== Mus musculus Foxp4 (Forkhead box protein P4) ==

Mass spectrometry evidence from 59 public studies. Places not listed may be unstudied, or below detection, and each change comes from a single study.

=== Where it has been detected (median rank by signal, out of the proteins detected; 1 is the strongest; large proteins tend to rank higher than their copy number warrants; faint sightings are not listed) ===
• MIN6 cells — rank 1700 of 8300 (1 study)
• activated CD4+ T cells — rank 1800 of 4600 (2 studies, 1600 to 1900)
• B cells — rank 2500 of 7500 (1 study)
• Th2 cells — rank 3200 of 7200 (1 study)
• pluripotent stem cells — rank 3200 of 7000 (1 study)
• ovary — rank 3400 of 7900 (1 study)
• E0771 cells — rank 3300 of 6000 (1 study)
• intestinal organoids — rank 3000 of 4600 (1 study)
• retinal progenitor cells — rank 3100 of 4700 (1 study)
• embryonic stem cells — rank 3300 of 5300 (11 studies, middle half 2600 to 4000)
• pancreatic epithelial cells — rank 3400 of 5400 (1 study)
• Hepa 1-6 cells — rank 4200 of 7800 (1 study)
• head — rank 3700 of 5800 (1 study)
• embryo head — rank 4300 of 7400 (1 study)
• activated B cells — rank 4500 of 7800 (2 studies, 3700 to 5300)
• Th17 cells — rank 4000 of 6000 (1 study)
• embryonic fibroblasts — rank 4400 of 7300 (4 studies, 4000 to 5200)
• somites — rank 4500 of 7500 (1 study)
• CD8+ T cells — rank 4300 of 6900 (4 studies, 3800 to 4800)
• CD4+ T cells — rank 4500 of 7400 (3 studies, 4000 to 4900)
• hematopoietic progenitor cells — rank 4400 of 6600 (1 study)
• B16-F10 cells — rank 4800 of 7400 (1 study)
• blood progenitor cells — rank 5300 of 8300 (1 study)
• spinal cord stem cell cultures — rank 5300 of 7700 (1 study)

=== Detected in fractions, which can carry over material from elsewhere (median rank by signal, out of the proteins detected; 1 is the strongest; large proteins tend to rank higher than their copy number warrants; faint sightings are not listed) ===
• embryonic stem cells, nuclear extract — rank 980 of 3800 (1 study)

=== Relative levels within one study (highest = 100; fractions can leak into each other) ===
• fractions of neural stem cells: nucleus 100, whole 33, cytosol 8

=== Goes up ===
• primary B cells from mouse lymph nodes, activated in culture | rapamycin vs no rapamycin, both with anti-IgM + anti-CD40 + IL-4 | 1.7-fold (n=3)
• primary B cells from mouse lymph nodes | activated vs naive | 6-fold (n=3)
• CD19+ B cells sorted from lymph nodes of adult C57BL/6 mice | LPS and IL-4 (24 h) vs naive | 1.8-fold (n=3)
• CD8+ T cells from wild-type mice | CD3/CD28 stimulation for 48 h vs not stimulated, Foxk1 knockout | 2.9-fold (n=4)
• decellularized extracellular matrix of colon from mice | DSS colitis day 10 vs healthy | 2-fold (n=5)
• mouse embryonic fibroblasts and early iPSC colonies during reprogramming with Yamanaka factors | day 3 vs day 0 of reprogramming, CYLD-deficient | 3.5-fold (n=3)
• immortalized adult-derived mouse microglial (IMG) cells | LPS (24 h) vs untreated, in wild type cells | 1.7-fold (n=3)
• intestinal epithelial cells isolated from the colon of mice | wild-type Citrobacter rodentium infection vs uninfected | 1.4-fold (n=2)
• lung tissue of mice | bleomycin-induced fibrosis at day 28 vs healthy day 0 | 1.8-fold (n=4)
• pancreas of mice | cerulein-induced acute pancreatitis vs sham | 1.5-fold (n=6)

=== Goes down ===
• primary B cells from mouse lymph nodes | MYCi361 vs untreated, both activated | 1.8-fold (n=3)
• splenic CD23+ B cells from mice, purified and stimulated in vitro | TLR9 ligand added vs none, in wild-type B cells stimulated with anti-IgM and anti-CD40 | 1.9-fold (n=4)
• splenic CD23+ B cells from mice, purified and stimulated in vitro | TLR9 ligand added vs none, in Rock1 knockout B cells stimulated with anti-IgM and anti-CD40 | 1.9-fold (n=4)
• subcellular fractions of mouse Ba/F3 cells expressing FLT3-ITD in the juxtamembrane domain | midostaurin (100 nM, 24 h) vs untreated | 3.5-fold (n=3)
• membrane fraction of bone marrow cells from INR leukemic mice cultured ex vivo | methyl beta-cyclodextrin (6 h) vs vehicle | 1.7-fold (n=3)
• mouse CD8 T cells activated and expanded in culture for 8 days | SGC-0946 vs DMSO | 3.1-fold (n=4)
• mouse E14Tg2a embryonic stem cells | 2iL to serum/LIF for 3 days vs 2iL | 1.5-fold (n=3)
• mini-gut organoids grown from mouse Lgr5+ intestinal stem cells in Matrigel | differentiated enterocyte-like state (Wnt inhibition with IWP-2) vs crypt-like state (Wnt stimulation with CHIR99021) | 2.1-fold (n=3)
• mini-gut organoids grown in Matrigel from mouse Lgr5+ intestinal stem cells | differentiated (Wnt inhibition, IWP-2) vs crypt-like (Wnt stimulation, CHIR99021) | 2.1-fold (n=3)

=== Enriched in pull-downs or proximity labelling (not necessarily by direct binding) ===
• anti-KLF5 and control IgG immunoprecipitations from mouse E14 embryonic stem cells | KLF5 antibody pull-down vs IgG control | quantified only in ESC KLF5 (n=3)
• anti-KLF5 and control IgG immunoprecipitations from mouse trophoblast stem cells | KLF5 antibody pull-down vs IgG control | quantified only in TSC KLF5 (n=3)

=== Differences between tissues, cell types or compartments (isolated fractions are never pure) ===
• mouse neural stem cells | nucleus vs whole cell input | 2.9-fold higher (n=4)
• mouse neural stem cells | nucleus vs cytosol | 12-fold higher (n=4)

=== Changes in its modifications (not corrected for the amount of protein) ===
• S296 phosphorylation (Q9DBY0): mouse 3T3-L1 adipocytes differentiated in culture | insulin (100 nM, 10 min) vs no insulin, in control cells | 3.5-fold higher (n=6)
• S296 phosphorylation (Q9DBY0): mouse 3T3-L1 adipocytes differentiated in culture | insulin (100 nM, 10 min) vs no insulin, in dexamethasone-treated cells | 3-fold higher (n=4)
• S296 phosphorylation (Q9DBY0): mouse 3T3-L1 adipocytes differentiated in culture | insulin (100 nM, 10 min) vs no insulin, in TNF-treated cells | 1.9-fold higher (n=4)
• S296 phosphorylation (Q9DBY0): mouse 3T3-L1 adipocytes differentiated in culture | insulin (100 nM, 10 min) vs no insulin, in MPQ-treated cells | 8.1-fold higher (n=4); this study has 4 more such comparisons
• S546 phosphorylation (Q9DBY0): Erk1-knockout, Erk2-null mouse embryonic stem cells expressing analogue-sensitive Erk2 Q103A and inducible cRAF-ErT2 | 4OHT induction of cRAF-ErT2 (2 h) vs non-induced, both with DMSO | 1.8-fold higher (n=3)
• S546 phosphorylation (Q9DBY0): Erk1-knockout, Erk2-null mouse embryonic stem cells expressing analogue-sensitive Erk2 Q103A and inducible cRAF-ErT2 | 1-NM-PP1 vs DMSO pretreatment, both with 4OHT induction | 1.7-fold lower (n=3)
• S58 phosphorylation (Q9DBY0): ULK1/ULK2 double knockout mouse embryonic fibroblasts | HBSS starvation (1 h) vs fed DMEM, in ULK1-re-expressing cells | 3.6-fold higher (n=5)